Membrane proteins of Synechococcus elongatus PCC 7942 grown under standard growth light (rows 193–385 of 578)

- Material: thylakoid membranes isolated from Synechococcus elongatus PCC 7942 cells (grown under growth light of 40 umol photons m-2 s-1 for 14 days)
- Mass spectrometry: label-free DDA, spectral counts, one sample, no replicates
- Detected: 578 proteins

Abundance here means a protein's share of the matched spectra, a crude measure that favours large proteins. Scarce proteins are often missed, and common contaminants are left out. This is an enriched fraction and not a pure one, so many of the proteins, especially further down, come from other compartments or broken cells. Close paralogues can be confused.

- rplN, Large ribosomal subunit protein uL14: 0.15%
- rplE, Large ribosomal subunit protein uL5: 0.15%
- Synpcc7942_1678, Photosystem II protein PsbQ: 0.15%
- ndhA, NAD(P)H-quinone oxidoreductase subunit 1: 0.15%
- Synpcc7942_0768, Coenzyme Q (Ubiquinone) biosynthesis protein Coq4: 0.15%
- Synpcc7942_0442, Ammonium transporter: 0.15%
- Synpcc7942_1412, YbjN domain-containing protein: 0.15%
- atpF2, ATP synthase subunit b': 0.15%
- Synpcc7942_0565, FHA domain containing protein: 0.15%
- Synpcc7942_1497, DUF2854 domain-containing protein: 0.15%
- Synpcc7942_1783, UPF0182 protein Synpcc7942_1783: 0.15%
- pdhA, Pyruvate dehydrogenase E1 component subunit alpha: 0.15%
- SEA0049, Cell division inhibitor: 0.15%
- ftsH, ATP-dependent zinc metalloprotease FtsH: 0.15%
- Synpcc7942_1068, Dihydrolipoamide acetyltransferase component of pyruvate dehydrogenase complex: 0.15%
- psbU, Photosystem II extrinsic protein U: 0.15%
- Synpcc7942_2429, Biopolymer transport ExbB like protein: 0.15%
- secY, Protein translocase subunit SecY: 0.15%
- pheT, Phenylalanine--tRNA ligase beta subunit: 0.15%
- purA, Adenylosuccinate synthetase: 0.15%
- era, GTPase Era: 0.15%
- purM, Phosphoribosylformylglycinamidine cyclo-ligase: 0.15%
- rplA, Large ribosomal subunit protein uL1: 0.15%
- Synpcc7942_1916, Signal peptide peptidase A. Serine peptidase. MEROPS family S49: 0.15%
- Synpcc7942_2050, FHA domain containing protein: 0.15%
- Synpcc7942_2196, FecR protein domain-containing protein: 0.15%
- der, GTPase Der: 0.15%
- Synpcc7942_0415, Pentapeptide repeat: 0.13%
- Synpcc7942_0501, Nucleoside-diphosphate-sugar epimerases-like: 0.13%
- Synpcc7942_0684, 3-oxoacyl-[acyl-carrier-protein] reductase: 0.13%
- ycf48, Photosystem II assembly protein Ycf48: 0.13%
- Synpcc7942_2609, DUF1400 domain-containing protein: 0.13%
- pyrD, Dihydroorotate dehydrogenase (quinone): 0.13%
- Synpcc7942_0901, Haloalkane dehalogenase: 0.13%
- Synpcc7942_1139, Uncharacterized protein: 0.13%
- clpP1, ATP-dependent Clp protease proteolytic subunit 1: 0.13%
- ndhD2, NAD(P)H-quinone oxidoreductase chain 4 2: 0.13%
- Synpcc7942_1969, Transcriptional regulator AbrB: 0.13%
- leuC, 3-isopropylmalate dehydratase large subunit: 0.13%
- rplK, Large ribosomal subunit protein uL11: 0.13%
- Synpcc7942_0096, Membrane protein of uknown function UCP014873: 0.13%
- petB, Cytochrome b6: 0.13%
- rpsG, Small ribosomal subunit protein uS7: 0.13%
- sek0041, Uncharacterized protein: 0.13%
- Synpcc7942_1450, ATPase: 0.13%
- Synpcc7942_0296, Peptidase C14 caspase domain-containing protein: 0.13%
- Synpcc7942_1932, DUF4330 domain-containing protein: 0.13%
- Synpcc7942_1918, UDP-glucose:tetrahydrobiopterin glucosyltransferase: 0.13%
- Synpcc7942_1511, Coenzyme Q-binding protein COQ10 START domain-containing protein: 0.13%
- Synpcc7942_2107, ABC-type nitrate/sulfonate/bicarbonate transport systems periplasmic components-like: 0.13%
- Synpcc7942_2148, ATPase: 0.13%
- gap2, Glyceraldehyde-3-phosphate dehydrogenase: 0.13%
- Synpcc7942_B2655, ANL58: 0.13%
- hisZ, ATP phosphoribosyltransferase regulatory subunit: 0.13%
- Synpcc7942_0143, Pyruvate/2-oxoglutarate dehydrogenase complex dehydrogenase (E1) component: 0.13%
- glyS, Glycine--tRNA ligase beta subunit: 0.13%
- Synpcc7942_0380, DUF3086 domain-containing protein: 0.13%
- ychF, Ribosome-binding ATPase YchF: 0.13%
- Synpcc7942_0762, Antitoxin SocA-like Panacea domain-containing protein: 0.13%
- Synpcc7942_2369, Hydrophobe/amphiphile efflux-1 HAE1: 0.13%
- Synpcc7942_2483, Uncharacterized protein: 0.13%
- murQ, N-acetylmuramic acid 6-phosphate etherase: 0.13%
- Synpcc7942_2400, F420-0:Gamma-glutamyl ligase: 0.13%
- Synpcc7942_2180, thioredoxin-dependent peroxiredoxin: 0.13%
- Synpcc7942_2082, Elongation factor EF-G: 0.13%
- hisG, ATP phosphoribosyltransferase: 0.11%
- Synpcc7942_1908, DUF2996 domain-containing protein: 0.11%
- Synpcc7942_1862, Tic22-like: 0.11%
- Synpcc7942_1253, Gas vesicle protein: 0.11%
- Synpcc7942_1115, UspA domain-containing protein: 0.11%
- thiE, Thiamine-phosphate synthase: 0.11%
- Synpcc7942_0484, CAAX prenyl protease 2/Lysostaphin resistance protein A-like domain-containing protein: 0.11%
- Synpcc7942_0662, FecR protein domain-containing protein: 0.11%
- Synpcc7942_0653, Peptidyl-prolyl cis-trans isomerase: 0.11%
- chpX, CO2 hydration protein: 0.11%
- argH, Argininosuccinate lyase: 0.11%
- rpaA, DNA-binding dual master transcriptional regulator RpaA: 0.11%
- eno, Enolase: 0.11%
- Synpcc7942_1128, DUF4214 domain-containing protein: 0.11%
- Synpcc7942_1975, Lipopolysaccharide assembly protein A domain-containing protein: 0.11%
- Synpcc7942_2255, SpoVT-AbrB domain-containing protein: 0.11%
- Synpcc7942_2258, Aminotransferase: 0.11%
- glnB, Nitrogen regulatory protein P-II: 0.11%
- Synpcc7942_2090, Homoserine dehydrogenase: 0.11%
- SEE0036, Uncharacterized protein SEE0036: 0.11%
- tpxA, thioredoxin-dependent peroxiredoxin: 0.11%
- guaA, GMP synthase [glutamine-hydrolyzing]: 0.11%
- atpF, ATP synthase subunit b: 0.11%
- pyrH, Uridylate kinase: 0.11%
- mscL, Large-conductance mechanosensitive channel: 0.11%
- Synpcc7942_0971, Rho termination factor-like N-terminal domain-containing protein: 0.11%
- Synpcc7942_2160, Alanine-glyoxylate aminotransferase: 0.11%
- Synpcc7942_1130, Protein serine/threonine phosphatase: 0.11%
- rplF, Large ribosomal subunit protein uL6: 0.11%
- mut3D, Uncharacterized protein mut3D: 0.11%
- Synpcc7942_2355, Phasin family protein: 0.11%
- rpsE, Small ribosomal subunit protein uS5: 0.11%
- Synpcc7942_2168, ATP-dependent DNA helicase: 0.11%
- Synpcc7942_2131, Probable soluble lytic transglycosylase: 0.11%
- Synpcc7942_2015, Ycf66-like protein: 0.11%
- Synpcc7942_1950, Cytochrome c oxidase subunit Va: 0.11%
- Synpcc7942_1919, Transcriptional regulator, XRE family: 0.11%
- Synpcc7942_1903, Methyltransferase type 11 domain-containing protein: 0.11%
- Synpcc7942_1612, proton-translocating NAD(P)(+) transhydrogenase: 0.11%
- Synpcc7942_1274, TPR repeat: 0.11%
- Synpcc7942_2306, Heat shock protein DnaJ-like: 0.11%
- Synpcc7942_1121, non-specific serine/threonine protein kinase: 0.11%
- atpH, ATP synthase subunit delta: 0.11%
- Synpcc7942_B2656, ANL02: 0.11%
- serS, Serine--tRNA ligase: 0.11%
- ftsY, Signal recognition particle receptor FtsY: 0.11%
- argB, Acetylglutamate kinase: 0.11%
- Synpcc7942_0130, Uncharacterized protein: 0.11%
- Synpcc7942_0128, DUF3084 domain-containing protein: 0.11%
- Synpcc7942_0531, TPR repeat: 0.11%
- Synpcc7942_0561, TPR repeat: 0.11%
- purT, Formate-dependent phosphoribosylglycinamide formyltransferase: 0.11%
- Synpcc7942_1090, TPM domain-containing protein: 0.11%
- clpP3, ATP-dependent Clp protease proteolytic subunit 3: 0.11%
- clpB1, Chaperone protein ClpB 1: 0.091%
- SED0021, Integral membrane protein-like: 0.091%
- Synpcc7942_2354, Peptidyl-prolyl cis-trans isomerase: 0.091%
- hpf, Ribosome hibernation promoting factor: 0.091%
- dapB, 4-hydroxy-tetrahydrodipicolinate reductase: 0.091%
- Synpcc7942_1798, DUF3102 domain-containing protein: 0.091%
- Synpcc7942_1636, 4a-hydroxytetrahydrobiopterin dehydratase: 0.091%
- Synpcc7942_1133, Bacteriocin-processing peptidase. Cysteine peptidase. MEROPS family C39: 0.091%
- accA, Acetyl-coenzyme A carboxylase carboxyl transferase subunit alpha: 0.091%
- kaiA, Circadian clock oscillator protein KaiA: 0.091%
- Synpcc7942_1565, Co-chaperone DjlA N-terminal domain-containing protein: 0.091%
- Synpcc7942_1506, Co-chaperone DjlA N-terminal domain-containing protein: 0.091%
- Synpcc7942_0577, Ssl1498 family light-harvesting-like protein: 0.091%
- Synpcc7942_0575, Uncharacterized protein: 0.091%
- Synpcc7942_0496, Methyltransferase type 11 domain-containing protein: 0.091%
- ndhM, NAD(P)H-quinone oxidoreductase subunit M: 0.091%
- SEA0005, Nucleotide binding protein, PINc: 0.091%
- opcA, Putative OxPP cycle protein OpcA: 0.091%
- Synpcc7942_1051, Phycocyanin linker protein 9K: 0.091%
- Synpcc7942_0255, ATPase: 0.091%
- Synpcc7942_0687, DUF3352 domain-containing protein: 0.091%
- ispG, 4-hydroxy-3-methylbut-2-en-1-yl diphosphate synthase (ferredoxin): 0.091%
- folD, Bifunctional protein FolD: 0.091%
- Synpcc7942_0917, NIL domain-containing protein: 0.091%
- Synpcc7942_0932, Lipid-A-disaccharide synthase: 0.091%
- hemC, Porphobilinogen deaminase: 0.091%
- chlB, Light-independent protochlorophyllide reductase subunit B: 0.091%
- Synpcc7942_1527, Nitrogen assimilation regulatory protein: 0.091%
- Synpcc7942_0026, NADP-dependent oxidoreductase domain-containing protein: 0.091%
- Synpcc7942_1409, Iron transport system substrate-binding protein: 0.091%
- Synpcc7942_1613, DUF2808 domain-containing protein: 0.091%
- Synpcc7942_1643, Diguanylate cyclase with GAF sensor: 0.091%
- Synpcc7942_1723, Carotene isomerase: 0.091%
- Synpcc7942_1793, Thioredoxin: 0.091%
- Synpcc7942_1810, Flavoprotein: 0.091%
- acsF, Magnesium-protoporphyrin IX monomethyl ester [oxidative] cyclase: 0.091%
- Synpcc7942_1934, D-alanyl-D-alanine carboxypeptidase/D-alanyl-D-alanine-endopeptidase: 0.091%
- Synpcc7942_2009, Nuclease SbcCD subunit C: 0.091%
- Synpcc7942_2036, Rieske domain-containing protein: 0.091%
- Synpcc7942_2081, Probable glycosyl transferase: 0.091%
- Synpcc7942_0101, Type 2 NADH dehydrogenase: 0.091%
- Synpcc7942_0847, Twitching motility protein: 0.091%
- pacL, Calcium-transporting ATPase: 0.091%
- Synpcc7942_2248, Bacterial nucleoid protein Hbs: 0.091%
- ribH, 6,7-dimethyl-8-ribityllumazine synthase: 0.091%
- rplD, Large ribosomal subunit protein uL4: 0.091%
- rpsH, Small ribosomal subunit protein uS8: 0.091%
- ppk, Polyphosphate kinase: 0.091%
- rnj, Ribonuclease J: 0.091%
- Synpcc7942_1259, arsenite-transporting ATPase: 0.091%
- Synpcc7942_0710, DUF3318 domain-containing protein: 0.091%
- uvrB, UvrABC system protein B: 0.091%
- ilvD, Dihydroxy-acid dehydratase: 0.091%
- Synpcc7942_0664, Cyclic nucleotide-binding: 0.091%
- Synpcc7942_0552, UDP-N-acetylglucosamine 2-epimerase (non-hydrolyzing): 0.091%
- Synpcc7942_1141, Mo-dependent nitrogenase C-terminal domain-containing protein: 0.091%
- glyA, Serine hydroxymethyltransferase: 0.091%
- Synpcc7942_0156, phosphoglucomutase (alpha-D-glucose-1,6-bisphosphate-dependent): 0.091%
- Synpcc7942_0109, DNA-binding ferritin-like protein (Oxidative damage protectant)-like: 0.091%
- Synpcc7942_0759, Uncharacterized protein: 0.091%
- Synpcc7942_0761, DUF2971 domain-containing protein: 0.091%
- Synpcc7942_0863, DRTGG domain-containing protein: 0.091%
- rpsJ, Small ribosomal subunit protein uS10: 0.091%
- Synpcc7942_0964, Uncharacterized protein: 0.091%
- Synpcc7942_1056, Transcriptional regulator, XRE family: 0.091%
- Synpcc7942_1105, Iron-sulfur cluster carrier protein: 0.091%
- Synpcc7942_1124, Exoribonuclease II: 0.091%
- rbcR, A LysR family protein: 0.073%
- rpsA, Small ribosomal subunit protein bS1: 0.073%
- ccaA, Carbonic anhydrase: 0.073%
- rot, Peptidyl-prolyl cis-trans isomerase: 0.073%
- clpR, Putative ATP-dependent Clp protease proteolytic subunit-like: 0.073%
- Synpcc7942_0068, ATPase: 0.073%
- sek0031, Magnesium protoporphyrin IX methyltransferase: 0.073%